**Mus musculus Histone H2A type 2-B (H2ac21)**

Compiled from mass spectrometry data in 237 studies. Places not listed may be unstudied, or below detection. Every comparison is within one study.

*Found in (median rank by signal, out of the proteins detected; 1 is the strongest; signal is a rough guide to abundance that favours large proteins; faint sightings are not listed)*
- forebrain excitatory neurons | no. 1 of 4700 (1 study)
- Paneth cells | no. 1 of 4600 (1 study)
- Paneth cells (Mus musculus with Salmonella enterica) | no. 1 of 4600 (1 study)
- gonadal white adipocytes | no. 6 of 7600 (1 study)
- hematopoietic progenitor cells | no. 6 of 6600 (1 study)
- sciatic nerve | no. 8 of 6800 (2 studies, 3 to 12)
- Pfa1 embryonic fibroblasts | no. 4 of 1900 (1 study)
- superior mesenteric artery | no. 19 of 2400 (1 study)
- cerebral microvessels | no. 56 of 2300 (1 study)
- Th2 cells | no. 170 of 7100 (1 study)
- thymus | no. 220 of 7900 (2 studies, 170 to 280)
- rod photoreceptors | no. 85 of 1100 (1 study)
- activated B cells | no. 280 of 7800 (2 studies, 160 to 390)
- bone marrow inflammatory monocytes | no. 270 of 6700 (1 study)
- J774A.1 cells | no. 270 of 5900 (1 study)
- blood basophils | no. 210 of 3700 (1 study)
- forepaw | no. 160 of 1800 (1 study)
- γδT17 cells | no. 330 of 6100 (1 study)
- BMA3.1A7 cells | no. 320 of 5500 (1 study)
- CD8+ T cells | no. 420 of 6700 (7 studies, 130 to 3000)
- pancreatic cancer organoids | no. 400 of 5100 (1 study)
- bone marrow | no. 400 of 4900 (2 studies, 270 to 520)
- cytotoxic T cells | no. 480 of 6800 (3 studies, 200 to 620)
- CD4+ T cells | no. 540 of 7400 (3 studies, 30 to 1900)
- cardiomyocytes | no. 470 of 5500 (1 study)
- feces | no. 210 of 990 (1 study)
- mast cells | no. 540 of 6600 (1 study)
- NIH-3T3 cells | no. 500 of 5700 (3 studies, 35 to 2100)
- Hoxb8-derived macrophages | no. 480 of 5100 (2 studies, 340 to 610)
- CLU177 cells | no. 430 of 4100 (1 study)
- lacrimal gland | no. 260 of 1500 (1 study)
- intestinal crypts | no. 430 of 4100 (1 study)
- spleen | no. 620 of 7800 (6 studies, 10 to 1100)
- AML12 cells | no. 450 of 4100 (3 studies, 260 to 700)
- cerebellum | no. 610 of 6000 (5 studies, 160 to 1900)
- pancreatic cancer cells | no. 690 of 7100 (1 study)
- RAW264.7 cells | no. 590 of 5100 (4 studies, 400 to 1100)
- forearm bone | no. 680 of 6400 (1 study)
- primary neurons | no. 260 of 900 (1 study)
- cortical neurons | no. 640 of 5500 (3 studies, 78 to 5400)
- spleen T cells | no. 520 of 3300 (1 study)
- thoracic aorta | no. 810 of 7900 (1 study)
- pelvis | no. 770 of 6100 (1 study)
- pancreas | no. 870 of 7400 (2 studies, 160 to 1600)
- glomerulus | no. 760 of 5200 (4 studies, 180 to 1300)
- small cell lung cancer cells | no. 800 of 5700 (1 study)
- embryonic stem cells | no. 780 of 4900 (9 studies, middle half 360 to 1400)
- pancreatic islets | no. 1000 of 8400 (3 studies, 910 to 1700)
- gastrocnemius muscle | no. 650 of 3400 (3 studies, 190 to 3500)
- pancreatic epithelial cells | no. 840 of 5400 (1 study)
- leukemia stem cells | no. 900 of 6100 (2 studies, 850 to 950)
- intestinal epithelial cells | no. 1000 of 7300 (1 study)
- colon | no. 980 of 6100 (6 studies, 410 to 2700)
- immortalized macrophages | no. 890 of 4900 (1 study)
- embryonic fibroblasts | no. 1000 of 6400 (9 studies, middle half 500 to 1500)
- MEF cells | no. 950 of 5100 (1 study)
- hippocampal neurons | no. 1200 of 8000 (1 study)
- brain | no. 1100 of 6000 (16 studies, middle half 730 to 2600)
- T cells | no. 1000 of 5700 (2 studies, 490 to 1600)
- jejunum | no. 1200 of 7600 (2 studies, 920 to 1500)
- femur | no. 860 of 3700 (2 studies, 690 to 1000)
- naive CD4+ T cells | no. 800 of 3100 (1 study)
- spinal cord macrophages | no. 1300 of 8400 (1 study)
- hepatocytes | no. 950 of 4200 (2 studies, 850 to 1100)
- brown adipose tissue | no. 1200 of 5300 (4 studies, 300 to 2200)
- muscle stem cells | no. 1200 of 5900 (2 studies, 450 to 2000)
- tibialis anterior muscle | no. 960 of 3000 (1 study)
- microglia | no. 1400 of 6300 (5 studies, 500 to 1700)
- pluripotent stem cells | no. 1500 of 7000 (1 study)
- B16-F10 cells | no. 1600 of 7400 (1 study)
- ovary | no. 1600 of 6900 (2 studies, 1500 to 1600)
- kidney tubules | no. 1600 of 6600 (1 study)
- glomerular endothelial cells | no. 1200 of 4000 (1 study)
- circle of Willis | no. 1200 of 4000 (1 study)
- morula | no. 1300 of 4300 (2 studies, 370 to 2200)
- heart | no. 1400 of 4900 (8 studies, middle half 1000 to 1700)
- macrophages | no. 1600 of 5500 (2 studies, 590 to 2500)
- bone marrow-derived macrophages | no. 1700 of 6300 (5 studies, 560 to 5100)
- sublingual gland | no. 1300 of 3900 (1 study)
- retina | no. 1300 of 3800 (6 studies, 300 to 2400)
- BV-2 cells | no. 1600 of 6100 (2 studies, 700 to 2600)
- calvaria | no. 1400 of 4600 (1 study)
- intestine | no. 1700 of 6000 (2 studies, 540 to 2800)
- kidney glomerulus | no. 2000 of 8800 (1 study)
- natural killer cells | no. 1500 of 4600 (2 studies, 1100 to 1800)
- cecal contents (microbial community with Mus musculus) | no. 940 of 1800 (1 study)
- aorta | no. 1500 of 4200 (2 studies, 780 to 2200)
- epididymal white adipose tissue | no. 1800 of 6200 (3 studies, 900 to 1900)
- RIL-175 cells | no. 1100 of 1900 (1 study)
- brain endothelial cells | no. 1800 of 5200 (2 studies, 10 to 3600)
- submandibular gland | no. 1600 of 3900 (1 study)
- liver | no. 2000 of 5700 (27 studies, middle half 960 to 2900)
- IMG microglial cells | no. 2300 of 7700 (2 studies, 1400 to 3200)
- bEnd.3 cells | no. 2000 of 5300 (2 studies, 540 to 3400)
- CGR8 cells | no. 2100 of 6000 (1 study)
- podocytes | no. 1600 of 3500 (1 study)
- colon (Mus musculus with Citrobacter rodentium) | no. 1900 of 4700 (1 study)
- preosteoclasts | no. 2200 of 5600 (1 study)
- preCFU-E bone marrow progenitors | no. 2100 of 4400 (1 study)
- soleus muscle | no. 2300 of 5100 (2 studies, 2200 to 2400)
- preMegE bone marrow progenitors | no. 2100 of 4200 (1 study)
- posterior presomitic mesoderm | no. 2900 of 7400 (1 study)
- corpus callosum | no. 2400 of 5100 (2 studies, 1800 to 3000)
- somites | no. 3100 of 7500 (1 study)
- blood progenitor cells | no. 3400 of 8300 (1 study)
- anterior presomitic mesoderm | no. 3300 of 7500 (1 study)
- adipose tissue | no. 3100 of 6500 (1 study)
- neural stem cells | no. 3300 of 6500 (2 studies, 2400 to 4100)
- tenocytes | no. 3300 of 6200 (1 study)
- astrocytes | no. 3100 of 5500 (1 study)
- Hepa 1-6 cells | no. 4000 of 7800 (1 study)
- cortical GFP-negative cells | no. 3200 of 4700 (1 study)
- colon epithelial cells | no. 3200 of 4700 (1 study)
- fibroblasts | no. 4400 of 7900 (1 study)
- colon epithelium (Mus musculus with Citrobacter rodentium) | no. 4100 of 6300 (1 study)

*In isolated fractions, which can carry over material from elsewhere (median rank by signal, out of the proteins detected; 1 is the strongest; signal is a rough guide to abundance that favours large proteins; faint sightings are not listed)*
- small intestinal epithelial cells, cytosol | no. 5 of 4900 (1 study)
- mesothelial cells, membranes | no. 19 of 6000 (1 study)
- small intestinal epithelial cells, membranes | no. 23 of 6400 (1 study)
- cultured cancer cell lines, extracellular vesicles | no. 13 of 1400 (1 study)
- kidney, nuclear extract | no. 81 of 7200 (1 study)
- forebrain excitatory neurons, nucleus | no. 65 of 2100 (1 study)
- 67NR cells, extracellular vesicles | no. 32 of 510 (1 study)
- brain, pericentric heterochromatin | no. 97 of 2800 (1 study)
- lung, nuclear extract | no. 160 of 7400 (1 study)
- brain and spinal cord, myelin | no. 150 of 4400 (1 study)
- liver, pericentric heterochromatin | no. 200 of 2100 (1 study)
- liver, nuclear extract | no. 420 of 6500 (1 study)
- bone marrow neutrophils, neutrophil extracellular traps (Mus musculus with SFTS virus) | no. 400 of 4200 (1 study)
- pluripotent stem cells, chromatin | no. 500 of 5600 (1 study)
- brain, nucleus | no. 560 of 3100 (1 study)
- skeletal muscle, insoluble fraction | no. 430 of 1800 (1 study)
- bone marrow neutrophils, neutrophil extracellular traps | no. 830 of 4600 (1 study)
- liver, membranes | no. 1000 of 3500 (1 study)
- gonadal white adipocytes, culture medium | no. 1800 of 6900 (1 study)
- embryonic stem cells, nucleus | no. 1800 of 6700 (1 study)

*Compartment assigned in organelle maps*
- nuclear chromatin | E14TG2a cells
- chromatin | E14TG2a cells

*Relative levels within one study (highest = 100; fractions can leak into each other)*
- blastocyst 100, morula 43, 8-cell embryo 21
- cerebellum 100, hippocampus 21, cerebral cortex 16
- sciatic nerve 100, dorsal root ganglion 69, dorsal spinal cord 1
- fractions of neural stem cells: nucleus 100, cytosol 3, whole 1
- cerebellum 100, olfactory bulb 28, tectum 22, septum 17, down to hippocampus 12

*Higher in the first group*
- 8-cell embryo vs 4-cell embryo — mouse oocytes and preimplantation embryos — quantified only in 8-cell (n=3)
- Myc knockout vs control — splenic follicular B cells from mice, sorted and activated in culture with anti-IgM and IL-4 for 24 h — 1.7x (n=3)
- MYCi361 vs untreated, both activated — primary B cells from mouse lymph nodes — 2.6x (n=3)
- methyl beta-cyclodextrin (24 h) vs vehicle — membrane fraction of bone marrow cells from INR leukemic mice cultured ex vivo — 1.9x (n=3)
- DSS colitis day 38 vs healthy — decellularized extracellular matrix of colon from mice — 3x (n=5)
- CYLD-deficient vs wild-type, day 4 of reprogramming — mouse embryonic fibroblasts and early iPSC colonies during reprogramming with Yamanaka factors — 1.8x (n=3)
- EVs from cytokine-treated cells vs EVs from untreated cells — small extracellular vesicles secreted by mouse MIN6 beta cells — quantified only in cytokine EVs (n=3)
- morula vs 8-cell embryo — mouse oocytes and preimplantation embryos — 2x (n=3)

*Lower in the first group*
- activated vs naive — primary B cells from mouse lymph nodes — 11x (n=3)
- LPS and IL-4 (24 h) vs naive — CD19+ B cells sorted from lymph nodes of adult C57BL/6 mice — 2.8x (n=3)
- anti-CD40 + IL-4 (40 h) vs naive — B cells purified from lymph nodes of adult C57BL/6 mice — 2.9x (n=3)
- anti-IgM (40 h) vs naive — B cells purified from lymph nodes of adult C57BL/6 mice — 5.5x (n=3)
- anti-IgM + anti-CD40 (40 h) vs naive — B cells purified from lymph nodes of adult C57BL/6 mice — 4.8x (n=3)
- anti-IgM + anti-CD40 + IL-4 (40 h) vs naive — B cells purified from lymph nodes of adult C57BL/6 mice — 3.8x (n=3)
- anti-IgM + IL-4 (40 h) vs naive — B cells purified from lymph nodes of adult C57BL/6 mice — 1.8x (n=3)
- CD3/CD28 stimulation for 48 h vs not stimulated, Foxk1 knockout — CD8+ T cells from wild-type mice — 3.8x (n=4)
- LB100 vs control shRNA without drug, both after 3 h telomere uncapping at 37 °C — TRF2ts Trf2-/-;p53-/- mouse embryonic fibroblasts — 2x (n=3)
- LPS (24 h) vs untreated, in wild type cells — immortalized adult-derived mouse microglial (IMG) cells — 1.7x (n=3)
- Mycobacterium tuberculosis infection (MOI 5, 24 h) vs uninfected — J774.2 mouse macrophage cells — 1.5x (n=3)
- 4 weeks vs 1 week of age — kidney of C57BL/6J mice — 1.6x (n=10)
- high-fat diet vs normal chow diet — liver of mice — 1.6x (n=8)
- IgE and IL-33 vs untreated — cultured primary mouse mast cells — 2x (n=4)
- IL-4 and IL-33 vs untreated — cultured primary mouse mast cells — 2.2x (n=4)
- IgE, IL-4 and IL-33 vs untreated — cultured primary mouse mast cells — 3.1x (n=4)
- 24 h activation with anti-CD3/CD28 vs resting, young mice — naive CD4+ T cells purified from spleens of mice — 3.1x (n=3)
- beta-cell Atg7 knockout vs littermate control — islets of Langerhans from young adult mice — 1.4x (n=3)
- imiquimod with vehicle gel vs vehicle gel only — back skin of adult mice — 1.5x (n=6)

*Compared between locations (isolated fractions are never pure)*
- brain capillary fraction vs whole brain lysate — Mus musculus — 4.9x higher (n=4)
- cerebellum vs frontal cortex — Mus musculus — 7.9x higher (n=8)
- dorsal spinal cord vs dorsal root ganglia — Mus musculus — 61x lower (n=6)
- kidney vs brain — Mus musculus — 1.4x higher (n=2)
- kidney vs liver, ZT4 — Mus musculus nuclear extract — 4.6x higher (n=3)
- kidney vs liver, ZT7 — Mus musculus nuclear extract — 2.5x higher (n=3)
- kidney vs liver, ZT10 — Mus musculus nuclear extract — 6x higher (n=3)
- lung vs liver, ZT10 — Mus musculus nuclear extract — 6.8x higher (n=3)
- nucleus vs whole cell input — mouse neural stem cells — 64x higher (n=4)
- nucleus vs cytosol — mouse neural stem cells — 39x higher (n=4)
- outer nuclear layer vs photoreceptor segments, in control mice — Mus musculus — 5.3x higher (n=6)